**Zea mays Guanosine nucleotide diphosphate dissociation inhibitor (ZEAMMB73_Zm00001d010251) [A0A1D6FQ35]**

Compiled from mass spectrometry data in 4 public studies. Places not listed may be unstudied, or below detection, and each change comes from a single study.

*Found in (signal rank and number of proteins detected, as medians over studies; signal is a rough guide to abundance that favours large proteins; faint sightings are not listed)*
* root (Zea mays with Herbaspirillum seropedicae) | rank 130 of 1000 (1 study)
* root | rank 1200 of 3700 (2 studies, 1100 to 1300)
* leaf | rank 1000 of 1700 (1 study)

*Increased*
* water stress vs well-watered, in leaves of drought-sensitive popcorn inbred line L61 (Zea mays var. everta): 1.8x (n=3)